Glycine cleavage system P protein (VITISV_032016), Vitis vinifera [A5B2U7]

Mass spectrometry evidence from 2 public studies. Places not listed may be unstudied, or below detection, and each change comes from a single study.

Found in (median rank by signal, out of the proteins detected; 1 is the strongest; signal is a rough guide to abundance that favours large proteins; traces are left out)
• leaf (Vitis vinifera with Grapevine red blotch virus) — no. 25 of 3000 (1 study)
• leaf — no. 26 of 2900 (1 study)
• young leaf — no. 32 of 2400 (1 study)
• young leaf (Vitis vinifera with Grapevine red blotch virus) — no. 40 of 2400 (1 study)
• leaf petiole (Vitis vinifera with Grapevine red blotch virus) — no. 1100 of 4000 (1 study)
• leaf petiole — no. 1300 of 3900 (1 study)
• berry skin — no. 620 of 940 (1 study)